Arabidopsis thaliana Polyamine oxidase 3 (PAO3) [Q9LYT1]

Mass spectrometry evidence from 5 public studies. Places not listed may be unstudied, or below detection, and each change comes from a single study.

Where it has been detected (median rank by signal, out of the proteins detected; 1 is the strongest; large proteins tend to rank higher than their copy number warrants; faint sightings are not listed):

  root [no. 2800 of 7600 (3 studies, 2800 to 3900)]
  whole plant [no. 3400 of 10000 (1 study)]

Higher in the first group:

  150 mM NaCl for 2 days vs untreated, in Col-0 [seedlings of Arabidopsis thaliana Col-0]: quantified only in Col-0 salt (n=3)